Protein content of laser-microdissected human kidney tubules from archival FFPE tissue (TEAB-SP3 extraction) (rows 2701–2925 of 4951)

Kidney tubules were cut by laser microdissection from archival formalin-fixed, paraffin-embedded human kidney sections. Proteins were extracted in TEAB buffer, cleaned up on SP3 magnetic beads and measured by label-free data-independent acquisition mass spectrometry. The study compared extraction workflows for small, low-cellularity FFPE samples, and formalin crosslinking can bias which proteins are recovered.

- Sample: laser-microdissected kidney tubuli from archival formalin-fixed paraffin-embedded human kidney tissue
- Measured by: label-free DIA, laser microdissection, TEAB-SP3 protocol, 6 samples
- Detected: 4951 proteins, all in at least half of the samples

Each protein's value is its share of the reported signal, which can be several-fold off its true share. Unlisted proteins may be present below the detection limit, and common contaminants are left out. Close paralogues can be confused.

2701. ELAV-like protein 4 (ELAVL4) | 28 ppm
2702. Phosphatidylinositol 4-phosphate 3-kinase C2 domain-containing subunit alpha (PIK3C2A) | 28 ppm
2703. Carboxypeptidase D (CPD) | 28 ppm
2704. Acetyl-CoA acetyltransferase, cytosolic (ACAT2) | 28 ppm
2705. Tubulin--tyrosine ligase-like protein 12 (TTLL12) | 28 ppm
2706. Mitotic spindle assembly checkpoint protein MAD1 (MAD1L1) | 28 ppm
2707. Small ribosomal subunit protein mS29 (DAP3) | 28 ppm
2708. Signal recognition particle subunit SRP72 (SRP72) | 28 ppm
2709. Long-chain fatty acid transport protein 1 (SLC27A1) | 28 ppm
2710. SWI/SNF-related matrix-associated actin-dependent regulator of chromatin subfamily B member 1 (SMARCB1) | 28 ppm
2711. HEAT repeat-containing protein 5B (HEATR5B) | 28 ppm
2712. Contactin-1 (CNTN1) | 28 ppm
2713. Rab GTPase-binding effector protein 2 (RABEP2) | 28 ppm
2714. Adenosylhomocysteinase 3 (AHCYL2) | 28 ppm
2715. Guanine nucleotide-binding protein G(I)/G(S)/G(O) subunit gamma-2 (GNG2) | 28 ppm
2716. GPI-anchor transamidase component GPAA1 (GPAA1) | 28 ppm
2717. Ubiquitin-associated domain-containing protein 1 (UBAC1) | 28 ppm
2718. Kinesin-like protein KIF21B (KIF21B) | 28 ppm
2719. Vacuolar protein sorting-associated protein 45 (VPS45) | 28 ppm
2720. GTPase IMAP family member 1 (GIMAP1) | 27 ppm
2721. Adenylyl cyclase-associated protein 2 (CAP2) | 27 ppm
2722. Endonuclease G, mitochondrial (ENDOG) | 27 ppm
2723. Microtubule-associated protein 1S (MAP1S) | 27 ppm
2724. Dystroglycan 1 (DAG1) | 27 ppm
2725. Nucleolar protein 14 (NOP14) | 27 ppm
2726. Protein LSM12 (LSM12) | 27 ppm
2727. Density-regulated protein (DENR) | 27 ppm
2728. Phosphatase and actin regulator 4 (PHACTR4) | 27 ppm
2729. Ras-related protein Rab-32 (RAB32) | 27 ppm
2730. Protein RUFY3 (RUFY3) | 27 ppm
2731. Serine/threonine-protein kinase PAK 4 (PAK4) | 27 ppm
2732. Pre-mRNA 3'-end-processing factor FIP1 (FIP1L1) | 27 ppm
2733. COP9 signalosome complex subunit 2 (COPS2) | 27 ppm
2734. 40-kDa huntingtin-associated protein (F8A1) | 27 ppm
2735. Prolyl 4-hydroxylase subunit alpha-2 (P4HA2) | 27 ppm
2736. Membrane-bound acylglycerophosphatidylinositol O-acyltransferase MBOAT7 (MBOAT7) | 27 ppm
2737. Arylsulfatase D (ARSD) | 27 ppm
2738. Importin-5 (IPO5) | 27 ppm
2739. DNA ligase 3 (LIG3) | 27 ppm
2740. Junctional cadherin 5-associated protein (JCAD) | 27 ppm
2741. Serine/threonine-protein phosphatase 5 (PPP5C) | 27 ppm
2742. Peroxiredoxin-like 2A (PRXL2A) | 27 ppm
2743. Protein phosphatase 1 regulatory subunit 16A (PPP1R16A) | 27 ppm
2744. GRIP and coiled-coil domain-containing protein 2 (GCC2) | 27 ppm
2745. Sodium-dependent phosphate transport protein 2A (SLC34A1) | 27 ppm
2746. Bisphosphoglycerate mutase (BPGM) | 27 ppm
2747. Acetyl-CoA carboxylase 1 (ACACA) | 27 ppm
2748. Solute carrier family 23 member 1 (SLC23A1) | 27 ppm
2749. Protein kinase C and casein kinase substrate in neurons protein 3 (PACSIN3) | 27 ppm
2750. Myotubularin-related protein 5 (SBF1) | 27 ppm
2751. Calmodulin-1 (CALM1/CALM2/CALM3) | 27 ppm
2752. Arginase-2, mitochondrial (ARG2) | 27 ppm
2753. Nuclear receptor corepressor 1 (NCOR1) | 26 ppm
2754. Peroxisomal ATPase PEX6 (PEX6) | 26 ppm
2755. Nucleobindin-2 (NUCB2) | 26 ppm
2756. Dysbindin (DTNBP1) | 26 ppm
2757. Receptor-type tyrosine-protein phosphatase alpha (PTPRA) | 26 ppm
2758. ADP-ribose glycohydrolase OARD1 (OARD1) | 26 ppm
2759. Histone H2B type 1-A (H2BC1) | 26 ppm
2760. Sister chromatid cohesion protein PDS5 homolog A (PDS5A) | 26 ppm
2761. Vacuolar protein sorting-associated protein 26B (VPS26B) | 26 ppm
2762. Large ribosomal subunit protein mL48 (MRPL48) | 26 ppm
2763. Ribonucleoprotein PTB-binding 1 (RAVER1) | 26 ppm
2764. Synaptojanin-1 (SYNJ1) | 26 ppm
2765. Aldehyde dehydrogenase family 3 member B1 (ALDH3B1) | 26 ppm
2766. Uncharacterized protein KIAA1671 (KIAA1671) | 26 ppm
2767. Phospholipid-transporting ATPase IH (ATP11A) | 26 ppm
2768. Ral GTPase-activating protein subunit alpha-2 (RALGAPA2) | 26 ppm
2769. Ankyrin-1 (ANK1) | 26 ppm
2770. COX assembly mitochondrial protein homolog (CMC1) | 26 ppm
2771. Thioredoxin reductase 2, mitochondrial (TXNRD2) | 26 ppm
2772. Pleiotropic regulator 1 (PLRG1) | 26 ppm
2773. Protein PRRC1 (PRRC1) | 26 ppm
2774. ATP-binding cassette sub-family C member 4 (ABCC4) | 26 ppm
2775. Signal peptide peptidase (HM13) | 26 ppm
2776. Ribosome biogenesis protein WDR12 (WDR12) | 26 ppm
2777. Required for meiotic nuclear division protein 1 homolog (RMND1) | 26 ppm
2778. Host cell factor 2 (HCFC2) | 26 ppm
2779. RNA-binding protein FXR2 (FXR2) | 26 ppm
2780. Nicotinamide/nicotinic acid mononucleotide adenylyltransferase 3 (NMNAT3) | 26 ppm
2781. ER membrane protein complex subunit 6 (EMC6) | 26 ppm
2782. SH2/SH3 adapter protein NCK1 (NCK1) | 26 ppm
2783. Dendrin (DDN) | 25 ppm
2784. PAT complex subunit CCDC47 (CCDC47) | 25 ppm
2785. DnaJ homolog subfamily C member 3 (DNAJC3) | 25 ppm
2786. ERC protein 2 (ERC2) | 25 ppm
2787. Phytanoyl-CoA dioxygenase domain-containing protein 1 (PHYHD1) | 25 ppm
2788. Protein FAM3C (FAM3C) | 25 ppm
2789. Peptidyl-prolyl cis-trans isomerase FKBP8 (FKBP8) | 25 ppm
2790. Nexilin (NEXN) | 25 ppm
2791. RNA-binding protein with serine-rich domain 1 (RNPS1) | 25 ppm
2792. Importin subunit alpha-3 (KPNA4) | 25 ppm
2793. Formin-like protein 2 (FMNL2) | 25 ppm
2794. Pescadillo homolog (PES1) | 25 ppm
2795. Rap guanine nucleotide exchange factor 3 (RAPGEF3) | 25 ppm
2796. Membrane-associated phosphatidylinositol transfer protein 1 (PITPNM1) | 25 ppm
2797. SUMO-activating enzyme subunit 2 (UBA2) | 25 ppm
2798. Proton-coupled amino acid transporter 2 (SLC36A2) | 25 ppm
2799. Calcium-binding protein 39 (CAB39) | 25 ppm
2800. Protein-arginine deiminase type-2 (PADI2) | 25 ppm
2801. Cadherin-5 (CDH5) | 25 ppm
2802. Kielin/chordin-like protein (KCP) | 25 ppm
2803. [Pyruvate dehydrogenase (acetyl-transferring)] kinase isozyme 1, mitochondrial (PDK1) | 25 ppm
2804. Interferon-inducible double-stranded RNA-dependent protein kinase activator A (PRKRA) | 25 ppm
2805. Regulation of nuclear pre-mRNA domain-containing protein 2 (RPRD2) | 25 ppm
2806. EGF-containing fibulin-like extracellular matrix protein 1 (EFEMP1) | 25 ppm
2807. Immunoglobulin heavy variable 3-23 (IGHV3-23/IGHV3-30/IGHV3-30-5) | 25 ppm
2808. Xaa-Pro aminopeptidase 1 (XPNPEP1) | 25 ppm
2809. Lysophosphatidylserine lipase ABHD12 (ABHD12) | 25 ppm
2810. Lipase maturation factor 2 (LMF2) | 25 ppm
2811. Protein NDRG2 (NDRG2) | 25 ppm
2812. Phosphatidylserine lipase ABHD16A (ABHD16A) | 25 ppm
2813. Bcl2-associated agonist of cell death (BAD) | 25 ppm
2814. NADH dehydrogenase [ubiquinone] 1 beta subcomplex subunit 5, mitochondrial (NDUFB5) | 25 ppm
2815. Guanosine-3',5'-bis(diphosphate) 3'-pyrophosphohydrolase MESH1 (HDDC3) | 25 ppm
2816. Large ribosomal subunit protein uL24m (MRPL24) | 25 ppm
2817. Tyrosine-protein phosphatase non-receptor type 1 (PTPN1) | 25 ppm
2818. ATP-dependent zinc metalloprotease YME1L1 (YME1L1) | 25 ppm
2819. ADP-ribosylation factor-binding protein GGA1 (GGA1) | 25 ppm
2820. Serine/threonine-protein kinase B-raf (BRAF) | 25 ppm
2821. Centrosomal protein of 170 kDa protein B (CEP170B) | 25 ppm
2822. Heterogeneous nuclear ribonucleoprotein L-like (HNRNPLL) | 25 ppm
2823. Small nuclear ribonucleoprotein Sm D1 (SNRPD1) | 25 ppm
2824. Leucine-rich repeat flightless-interacting protein 2 (LRRFIP2) | 25 ppm
2825. Lysine-specific demethylase 3B (KDM3B) | 25 ppm
2826. Thyroid receptor-interacting protein 11 (TRIP11) | 25 ppm
2827. Short-chain dehydrogenase/reductase family 9C member 7 (SDR9C7) | 25 ppm
2828. Prostaglandin reductase 2 (PTGR2) | 25 ppm
2829. COP9 signalosome complex subunit 7a (COPS7A) | 25 ppm
2830. Cytochrome P450 4V2 (CYP4V2) | 25 ppm
2831. LIM domain-containing protein 1 (LIMD1) | 25 ppm
2832. Protein kinase C delta type (PRKCD) | 25 ppm
2833. Brain acid soluble protein 1 (BASP1) | 25 ppm
2834. Microtubule-associated protein 2 (MAP2) | 25 ppm
2835. Peroxisomal carnitine O-octanoyltransferase (CROT) | 25 ppm
2836. Lysosomal Pro-X carboxypeptidase (PRCP) | 25 ppm
2837. Protein rogdi homolog (ROGDI) | 25 ppm
2838. Small glutamine-rich tetratricopeptide repeat-containing protein alpha (SGTA) | 25 ppm
2839. Galectin-related protein (LGALSL) | 25 ppm
2840. Smoothelin (SMTN) | 25 ppm
2841. Double-stranded RNA-binding protein Staufen homolog 1 (STAU1) | 24 ppm
2842. E3 ubiquitin-protein ligase HECW1 (HECW1) | 24 ppm
2843. Thioredoxin domain-containing protein 12 (TXNDC12) | 24 ppm
2844. Mitochondrial outer membrane protein SLC25A46 (SLC25A46) | 24 ppm
2845. Chromobox protein homolog 3 (CBX3) | 24 ppm
2846. WW domain-binding protein 2 (WBP2) | 24 ppm
2847. NAD-dependent protein deacetylase sirtuin-2 (SIRT2) | 24 ppm
2848. Spliceosome RNA helicase DDX39B (DDX39B) | 24 ppm
2849. Translation initiation factor IF-3, mitochondrial (MTIF3) | 24 ppm
2850. Nebulette (NEBL) | 24 ppm
2851. Rho family-interacting cell polarization regulator 1 (RIPOR1) | 24 ppm
2852. Ubiquitin-conjugating enzyme E2 D2 (UBE2D2) | 24 ppm
2853. 2-aminoethanethiol dioxygenase (ADO) | 24 ppm
2854. DNA replication licensing factor MCM6 (MCM6) | 24 ppm
2855. Melanoma-associated antigen D2 (MAGED2) | 24 ppm
2856. Ankyrin repeat and KH domain-containing protein 1 (ANKHD1) | 24 ppm
2857. RNA helicase aquarius (AQR) | 24 ppm
2858. Calumenin (CALU) | 24 ppm
2859. Kinesin-like protein KIF12 (KIF12) | 24 ppm
2860. ADP-ribosylation factor 5 (ARF5) | 24 ppm
2861. Hypoxanthine-guanine phosphoribosyltransferase (HPRT1) | 24 ppm
2862. FYVE and coiled-coil domain-containing protein 1 (FYCO1) | 24 ppm
2863. Intermembrane lipid transfer protein VPS13A (VPS13A) | 24 ppm
2864. Vacuolar ATPase assembly protein VMA22 (VMA22) | 24 ppm
2865. Signal recognition particle receptor subunit alpha (SRPRA) | 24 ppm
2866. Microfibrillar-associated protein 1 (MFAP1) | 24 ppm
2867. Inner nuclear membrane protein Man1 (LEMD3) | 24 ppm
2868. Phosphatidylethanolamine-binding protein 4 (PEBP4) | 24 ppm
2869. Acyl-coenzyme A thioesterase 8 (ACOT8) | 24 ppm
2870. Large ribosomal subunit protein eL38 (RPL38) | 24 ppm
2871. Microtubule-associated protein 1B (MAP1B) | 24 ppm
2872. Peroxisomal membrane protein 2 (PXMP2) | 24 ppm
2873. Conserved oligomeric Golgi complex subunit 4 (COG4) | 24 ppm
2874. Tubulin beta-2B chain (TUBB2B) | 24 ppm
2875. Inactive phospholipase C-like protein 1 (PLCL1) | 24 ppm
2876. Glycine cleavage system H protein, mitochondrial (GCSH) | 24 ppm
2877. Translin-associated protein X (TSNAX) | 24 ppm
2878. N-acetylneuraminate-9-phosphate synthase (NANS) | 24 ppm
2879. Cullin-7 (CUL7) | 24 ppm
2880. Serine/arginine-rich splicing factor 5 (SRSF5) | 24 ppm
2881. APOBEC1 complementation factor (A1CF) | 24 ppm
2882. Autophagy-related protein 9A (ATG9A) | 24 ppm
2883. A-kinase anchor protein 13 (AKAP13) | 24 ppm
2884. RNA 3'-terminal phosphate cyclase (RTCA) | 24 ppm
2885. Arf-GAP with Rho-GAP domain, ANK repeat and PH domain-containing protein 1 (ARAP1) | 24 ppm
2886. Alpha-1-syntrophin (SNTA1) | 24 ppm
2887. Nondiscriminating glutamyl-tRNA synthetase EARS2, mitochondrial (EARS2) | 24 ppm
2888. Serine/threonine-protein kinase MRCK alpha (CDC42BPA) | 24 ppm
2889. Protein 4.1 (EPB41) | 24 ppm
2890. Rho GDP-dissociation inhibitor 2 (ARHGDIB) | 24 ppm
2891. Conserved oligomeric Golgi complex subunit 3 (COG3) | 24 ppm
2892. Solute carrier family 12 member 4 (SLC12A4) | 24 ppm
2893. UPF0696 protein C11orf68 (C11orf68) | 24 ppm
2894. Regulation of nuclear pre-mRNA domain-containing protein 1A (RPRD1A) | 24 ppm
2895. Cullin-3 (CUL3) | 24 ppm
2896. Serine/arginine-rich splicing factor 12 (SRSF12) | 24 ppm
2897. Zinc finger protein ZPR1 (ZPR1) | 23 ppm
2898. Thiamine-triphosphatase (THTPA) | 23 ppm
2899. ELKS/Rab6-interacting/CAST family member 1 (ERC1) | 23 ppm
2900. Double-strand break repair protein MRE11 (MRE11) | 23 ppm
2901. Iodotyrosine deiodinase 1 (IYD) | 23 ppm
2902. Glyoxalase domain-containing protein 5 (GLOD5) | 23 ppm
2903. Epidermal growth factor receptor substrate 15 (EPS15) | 23 ppm
2904. Plasma kallikrein (KLKB1) | 23 ppm
2905. Uveal autoantigen with coiled-coil domains and ankyrin repeats (UACA) | 23 ppm
2906. Peroxisomal membrane protein PEX14 (PEX14) | 23 ppm
2907. Methylosome protein WDR77 (WDR77) | 23 ppm
2908. DNA topoisomerase 2-alpha (TOP2A) | 23 ppm
2909. Protein S100-A9 (S100A9) | 23 ppm
2910. Vesicle transport protein SEC20 (BNIP1) | 23 ppm
2911. Signal recognition particle receptor subunit beta (SRPRB) | 23 ppm
2912. Mitochondrial import receptor subunit TOM20 homolog (TOMM20) | 23 ppm
2913. N-acetylgalactosamine kinase (GALK2) | 23 ppm
2914. Exportin-1 (XPO1) | 23 ppm
2915. U4/U6 small nuclear ribonucleoprotein Prp31 (PRPF31) | 23 ppm
2916. Frataxin, mitochondrial (FXN) | 23 ppm
2917. Protein S100-A10 (S100A10) | 23 ppm
2918. Proliferating cell nuclear antigen (PCNA) | 23 ppm
2919. Outer mitochondrial transmembrane helix translocase (ATAD1) | 23 ppm
2920. FAD-linked sulfhydryl oxidase ALR (GFER) | 23 ppm
2921. Tumor-associated calcium signal transducer 2 (TACSTD2) | 23 ppm
2922. FMR1-interacting protein NUFIP2 (NUFIP2) | 23 ppm
2923. Growth factor receptor-bound protein 2 (GRB2) | 23 ppm
2924. Cystathionine gamma-lyase (CTH) | 23 ppm
2925. Interferon-induced, double-stranded RNA-activated protein kinase (EIF2AK2) | 23 ppm